Title: Mus musculus General transcription factor 3C polypeptide 5 (Gtf3c5)

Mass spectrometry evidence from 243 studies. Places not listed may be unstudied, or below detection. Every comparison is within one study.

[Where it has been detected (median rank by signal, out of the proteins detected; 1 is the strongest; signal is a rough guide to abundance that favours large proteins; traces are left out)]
- primary neurons; rank 2000 of 9200 (1 study)
- posterior presomitic mesoderm; rank 1900 of 7400 (1 study)
- anterior presomitic mesoderm; rank 2000 of 7500 (1 study)
- MIN6 cells; rank 2100 of 8300 (1 study)
- somites; rank 2100 of 7500 (1 study)
- spinal cord neural stem cells; rank 1800 of 5400 (1 study)
- Hoxb8 progenitor cells; rank 1800 of 4800 (1 study)
- retinal progenitor cells; rank 1800 of 4700 (1 study)
- lymph node T cells; rank 2200 of 7000 (1 study)
- B cells; rank 2200 of 6000 (3 studies, 2100 to 3200)
- neural stem cells; rank 1800 of 4000 (3 studies, 1800 to 2600)
- glomeruli; rank 2900 of 9700 (1 study)
- head; rank 2200 of 5800 (1 study)
- forebrain excitatory neurons; rank 2000 of 4700 (1 study)
- IMG microglial cells; rank 2600 of 7700 (2 studies, 2300 to 3000)
- spinal cord stem cell cultures; rank 2100 of 4900 (1 study)
- mIMCD-3 cells; rank 2200 of 5100 (2 studies, 2200 to 2300)
- blood progenitor cells; rank 2900 of 8300 (1 study)
- CD8+ T cells; rank 2600 of 6800 (10 studies, middle half 2100 to 3400)
- neocortex; rank 2300 of 5100 (1 study)
- embryo; rank 2400 of 5700 (1 study)
- lung adenocarcinoma cells; rank 2400 of 5500 (1 study)
- T cells; rank 2600 of 6100 (3 studies, 2500 to 2700)
- B16-F10 cells; rank 2900 of 7400 (1 study)
- heart; rank 2600 of 5900 (5 studies, 910 to 4900)
- podocytes; rank 3000 of 7400 (1 study)
- thymus; rank 3100 of 7900 (2 studies, 2600 to 3600)
- hematopoietic progenitor cells; rank 2900 of 6600 (1 study)
- NSC-34 cells; rank 2800 of 6300 (1 study)
- spleen B cells; rank 2800 of 5900 (2 studies, 2700 to 2900)
- kidney glomerulus; rank 3400 of 8800 (1 study)
- CD4+ T cells; rank 3100 of 7100 (6 studies, 2000 to 3900)
- pluripotent stem cells; rank 3100 of 7000 (1 study)
- RAW264.7 cells; rank 2800 of 5700 (2 studies, 2700 to 2900)
- muscle stem cells; rank 2800 of 5900 (2 studies, 2300 to 3300)
- BMA3.1A7 cells; rank 2700 of 5500 (1 study)
- embryonic fibroblasts; rank 3100 of 6900 (12 studies, middle half 2900 to 3400)
- inhibitory forebrain neurons; rank 2300 of 3800 (1 study)
- E0771 cells; rank 2900 of 6000 (1 study)
- neural retina; rank 2900 of 6200 (2 studies, 2400 to 3500)
- brown adipose tissue; rank 2700 of 5300 (1 study)
- cardiomyocytes; rank 2800 of 5800 (2 studies, 2300 to 3300)
- MH22a cells; rank 3000 of 6300 (1 study)
- Th2 cells; rank 3200 of 7100 (1 study)
- embryonic stem cells; rank 2800 of 5400 (18 studies, middle half 2300 to 3200)
- retina; rank 2800 of 5400 (6 studies, 1800 to 3400)
- activated B cells; rank 3400 of 7800 (2 studies, 3300 to 3500)
- cortical neurons (Mus musculus with West Nile virus); rank 2700 of 4800 (1 study)
- cardiac outflow tract; rank 3100 of 6200 (1 study)
- embryonic cerebral cortex; rank 3000 of 6200 (2 studies, 2700 to 3400)
- activated CD4+ T cells; rank 2700 of 4600 (2 studies, 2200 to 3200)
- mini-oocytes; rank 3000 of 6000 (1 study)
- ML-1 cells; rank 3300 of 7000 (1 study)
- primary myoblasts; rank 2800 of 5000 (2 studies)
- kidney medullary cells; rank 2600 of 4200 (1 study)
- lineage-negative bone marrow cells; rank 2500 of 4000 (1 study)
- NIH-3T3 cells; rank 3300 of 6800 (3 studies, 2300 to 4000)
- naive CD8+ T cells; rank 2800 of 4700 (2 studies, 2700 to 2900)
- N9 microglia; rank 3200 of 6300 (1 study)
- brain endothelial cells; rank 3200 of 6400 (2 studies, 2700 to 3800)
- pancreatic cancer organoids; rank 2900 of 5100 (1 study)
- J774A.1 cells; rank 3100 of 5900 (1 study)
- astrocytes; rank 3200 of 6200 (1 study)
- MEF cells; rank 2900 of 5100 (1 study)
- Ba/F3 cells; rank 3000 of 5300 (2 studies, 2700 to 3300)
- T-cell blasts; rank 2600 of 4100 (1 study)
- Neuro-2a cells; rank 3400 of 6900 (3 studies, 2200 to 3900)
- colon epithelial cells; rank 3500 of 7300 (2 studies, 3300 to 3700)
- bone marrow pro/pre-B cells; rank 2600 of 4200 (1 study)
- fibroblasts; rank 3700 of 7900 (1 study)
- cytotoxic T cells; rank 3300 of 6400 (4 studies, 2800 to 3600)
- bone marrow inflammatory monocytes; rank 3400 of 6700 (1 study)
- embryo head; rank 3600 of 7400 (1 study)
- AML cells; rank 3200 of 5600 (1 study)
- colon epithelium (Mus musculus with Citrobacter rodentium); rank 3400 of 6300 (1 study)
- microglia; rank 3600 of 7000 (5 studies, 2400 to 4500)
- hepatoma cells; rank 4000 of 8600 (1 study)
- ovary; rank 3600 of 6900 (2 studies, 3300 to 3800)
- intestinal epithelial cells; rank 3700 of 7300 (1 study)
- bone marrow-derived macrophages; rank 3900 of 7800 (3 studies, 3600 to 4200)
- spinal cord macrophages; rank 4000 of 8400 (1 study)
- colon (Mus musculus with Citrobacter rodentium); rank 3000 of 4700 (1 study)
- activated splenocytes; rank 3100 of 5000 (1 study)
- small cell lung cancer cells; rank 3300 of 5700 (1 study)
- GT1-7 cells; rank 2900 of 4200 (1 study)
- immortalized bone marrow-derived macrophages; rank 3300 of 5700 (2 studies, 3300 to 3400)
- lung; rank 4000 of 7900 (7 studies, 2800 to 4600)
- C2C12 cells; rank 3500 of 6100 (2 studies, 3400 to 3600)
- cortical astrocytes; rank 3600 of 6500 (1 study)
- Hepa 1-6 cells; rank 4000 of 7800 (1 study)
- naive CD4+ T cells; rank 3100 of 4500 (1 study)
- spermatocytes; rank 3800 of 7000 (1 study)
- round spermatids; rank 3900 of 7000 (1 study)
- gastruloids; rank 3300 of 5000 (1 study)
- marginal zone B cells; rank 3300 of 4900 (1 study)
- splenic marginal zone B cells; rank 3300 of 4900 (1 study)
- spermatogonia; rank 4000 of 7300 (1 study)
- Paneth cells (Mus musculus with Salmonella enterica); rank 3200 of 4600 (1 study)
- lung tumor; rank 3400 of 5000 (2 studies, 2800 to 3900)
- glomerulus; rank 3800 of 6300 (3 studies, 3100 to 4000)
- dorsal root ganglion; rank 4500 of 8800 (2 studies, 4400 to 4600)
- liver sinusoidal endothelial cells; rank 3900 of 6500 (1 study)
- cerebral cortex; rank 4300 of 7900 (2 studies)
- forebrain; rank 4200 of 7600 (1 study)
- cerebellum; rank 3900 of 6500 (4 studies, 3300 to 4700)
- cortical neurons; rank 3600 of 5500 (5 studies, 2500 to 4200)
- LM3 cells; rank 3700 of 5800 (1 study)
- bone marrow; rank 4300 of 7600 (2 studies, 3900 to 4800)
- preosteoclasts; rank 3700 of 5600 (1 study)
- heart left ventricle; rank 3600 of 5100 (1 study)
- colon; rank 4900 of 9400 (2 studies, 4700 to 5000)
- spleen; rank 4500 of 8100 (7 studies, 3800 to 5000)
- cancer-associated fibroblasts; rank 3800 of 5500 (1 study)
- MutuDC cells; rank 4100 of 6400 (1 study)
- BV-2 cells; rank 4000 of 6200 (3 studies, 2700 to 4300)
- kidney; rank 4400 of 7500 (4 studies, 2200 to 4600)
- left atrium; rank 3800 of 5500 (1 study)
- B16 cells; rank 3900 of 5600 (1 study)
- stomach; rank 4700 of 8000 (2 studies, 4500 to 4800)
- striatum; rank 4900 of 8800 (1 study)
- brain; rank 4900 of 8300 (5 studies, 4400 to 5100)
- CGR8 cells; rank 4200 of 6000 (1 study)
- skeletal muscle; rank 4200 of 6100 (2 studies, 2500 to 5900)
- γδT17 cells; rank 4200 of 6100 (1 study)
- hepatocytes; rank 4800 of 7700 (2 studies, 4400 to 5200)
- pancreatic islets; rank 5100 of 8400 (3 studies, 3500 to 5600)
- hippocampal neurons; rank 5000 of 8000 (1 study)
- liver; rank 4900 of 7400 (14 studies, middle half 4100 to 5100)
- peritoneal macrophages; rank 4700 of 6800 (1 study)
- pancreas; rank 5000 of 7400 (2 studies, 4700 to 5300)
- large intestine; rank 5000 of 7300 (1 study)
- thoracic aorta; rank 5300 of 7900 (1 study)
- testis; rank 5500 of 8400 (3 studies, 3700 to 6300)
- subcutaneous adipose tissue; rank 5900 of 8700 (1 study)
- visceral adipose tissue; rank 6000 of 8700 (1 study)

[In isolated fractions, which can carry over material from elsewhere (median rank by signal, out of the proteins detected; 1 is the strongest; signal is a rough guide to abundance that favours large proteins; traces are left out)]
- lung, extracellular vesicles; rank 180 of 3600 (1 study)
- lung, nuclear extract; rank 780 of 7400 (1 study)
- liver, nuclear extract; rank 1000 of 6500 (1 study)
- kidney, nuclear extract; rank 1200 of 7200 (1 study)
- embryonic stem cells, chromatin; rank 1300 of 6100 (2 studies, 1100 to 1600)
- C2C12 cells, nucleus; rank 1400 of 5800 (1 study)
- early differentiated embryonic stem cells, chromatin; rank 1200 of 4200 (1 study)
- pluripotent stem cells, chromatin; rank 1600 of 5600 (1 study)

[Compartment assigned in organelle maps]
- nucleus, including nuclear pore complex; cortical neurons
- nucleus; liver

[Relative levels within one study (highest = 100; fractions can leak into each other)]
- microglia 100, BV-2 cells 27, cultured microglia 12
- dorsal spinal cord 100, dorsal root ganglion 35, paw skin 29, sciatic nerve 26
- fractions of neural stem cells: nucleus 100, whole 34, cytosol 29

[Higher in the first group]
- CYLD-deficient vs wild-type, day 4 of reprogramming — mouse embryonic fibroblasts and early iPSC colonies during reprogramming with Yamanaka factors — 1.5× (n=3)
- 96 h vs 0 h — mouse embryonic stem cell-derived gastruloids — 1.5× (n=3)
- 120 h vs 0 h — mouse embryonic stem cell-derived gastruloids — 1.7× (n=3)
- early pachytene vs zygotene spermatocytes — sorted male germ cells from mouse testis — 1.6× (n=3)

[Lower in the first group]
- DSS colitis day 80 vs healthy — decellularized extracellular matrix of colon from mice — 1.6× (n=5)
- 6-AN/Cys@ZIF-8 (24 h) vs untreated — mouse Hepa1-6 hepatoma cells — 1.8× (n=4)
- day 4 neutrophils vs day 0 progenitors, control cells — neutrophils differentiated from mouse Hoxb8 cells for 4 days vs mouse Hoxb8 cell-derived progenitors, before differentiation — 2.8× (n=3)
- differentiated enterocyte-like state (Wnt inhibition with IWP-2) vs crypt-like state (Wnt stimulation with CHIR99021) — mini-gut organoids grown from mouse Lgr5+ intestinal stem cells in Matrigel — 2.1× (n=3)
- differentiated (Wnt inhibition, IWP-2) vs crypt-like (Wnt stimulation, CHIR99021) — mini-gut organoids grown in Matrigel from mouse Lgr5+ intestinal stem cells — 2.1× (n=3)
- 4 weeks vs 1 week of age — kidney of C57BL/6J mice — 1.6× (n=10)
- IL-4 vs untreated — cultured primary mouse mast cells — 1.6× (n=4)
- IgE and IL-4 vs untreated — cultured primary mouse mast cells — 2.3× (n=4)
- beta-cell Vps41 knockout vs floxed control — pancreatic islets of female mice — 1.5× (n=3)
- zygotene vs leptotene spermatocytes — sorted male germ cells from mouse testis — 1.6× (n=3)

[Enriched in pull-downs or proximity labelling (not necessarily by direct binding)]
- HA-IKZF1 wild-type pull-down vs control cells pull-down — anti-HA pull-downs from mouse B3 pre-B cells — 15× (n=3)
- poly-dG pull-down vs poly-dA pull-down — biotin-poly-dG (15-mer) pull-downs from brain lysate of 16-week-old C57BL/6J mice vs biotin-poly-dA (15-mer) pull-downs from brain lysate of 16-week-old C57BL/6J mice — 13× (n=2)
- BirA*-LSD1 pull-down vs BirA*-NLS, before retinoic acid — streptavidin pull-downs from mouse embryonic stem cells stably expressing BirA* fusion proteins — 4.6× (n=4)
- BirA*-LSD1 pull-down vs BirA*-NLS, retinoic acid for 24 h — streptavidin pull-downs from mouse embryonic stem cells stably expressing BirA* fusion proteins — 3.8× (n=4)
- BirA*-LSD1 pull-down vs BirA*-NLS, retinoic acid for 66 h — streptavidin pull-downs from mouse embryonic stem cells stably expressing BirA* fusion proteins — 5.8× (n=4)
- Flag-SUZ12-L pull-down vs untagged Suz12 knockout — anti-FLAG pull-downs from nuclear extracts of mouse embryonic stem cells — quantified only in SUZ12-L rescue (n=3)
- GTF3C1 pull-down vs control pull-down — anti-FLAG pull-downs from mouse embryonic stem cells — quantified only in GTF3C1 bait (n=3)
- Biotin-pd7SK pull-down vs scrambled Biotin-scr control — streptavidin pull-downs with biotinylated RNA oligonucleotides from lysate of mouse NSC-34 cells — 7.4× (n=3)

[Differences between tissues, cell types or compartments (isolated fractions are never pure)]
- dorsal spinal cord vs dorsal root ganglia — Mus musculus — 2.8× higher (n=6)
- nucleus vs whole cell input — mouse neural stem cells — 2.9× higher (n=4)
- nucleus vs cytosol — mouse neural stem cells — 3.5× higher (n=4)

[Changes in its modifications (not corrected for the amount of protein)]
- Y347 phosphotyrosine (Q8R2T8): Fgfr2 lacking exon 18 vs full-length Fgfr2 — mouse NMuMG mammary epithelial cells stably expressing the indicated construct — 2.2× lower (n=3)